TCDM_01530, LRRK2 ARM repeat domain-containing protein in Trypanosoma cruzi

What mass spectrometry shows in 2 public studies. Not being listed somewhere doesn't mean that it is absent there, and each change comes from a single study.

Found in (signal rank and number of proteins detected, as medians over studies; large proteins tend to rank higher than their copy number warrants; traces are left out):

- cultured cells (Trypanosoma cruzi with Rattus norvegicus): rank 850 of 3100 (1 study)
- cultured cells: rank 2000 of 3400 (2 studies, 1900 to 2100)

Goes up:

- Trypanosoma cruzi Sylvio X10 metacyclic trypomastigotes purified from culture vs Trypanosoma cruzi Sylvio X10 epimastigotes from axenic culture; metacyclic trypomastigotes vs epimastigotes: 1.9x (n=4)
- Trypanosoma cruzi Sylvio X10 amastigotes purified from infected H9-C2 cardiomyocyte cultures vs Trypanosoma cruzi Sylvio X10 epimastigotes from axenic culture; amastigotes vs epimastigotes: 3.9x (n=4)
- Trypanosoma cruzi Sylvio X10 cell culture-derived trypomastigotes from infected H9-C2 cardiomyocyte cultures vs Trypanosoma cruzi Sylvio X10 epimastigotes from axenic culture; cell-derived trypomastigotes vs epimastigotes: 5.2x (n=4)